Adenylosuccinate synthetase (ade2) in Schizosaccharomyces pombe

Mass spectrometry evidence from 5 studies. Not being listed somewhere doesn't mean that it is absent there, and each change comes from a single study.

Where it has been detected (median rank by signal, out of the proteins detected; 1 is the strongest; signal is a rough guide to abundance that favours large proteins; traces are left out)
cultured cells | #180 of 1800 (4 studies, 160 to 280)

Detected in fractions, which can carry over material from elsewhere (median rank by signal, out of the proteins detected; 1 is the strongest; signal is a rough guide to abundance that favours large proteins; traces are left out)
cultured cells, culture medium | #660 of 2800 (1 study)

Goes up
phosphate starvation for 12 h vs phosphate-replete medium, in culture medium of Schizosaccharomyces pombe cells grown in defined synthetic medium for 12 h: 7.6× (n=3)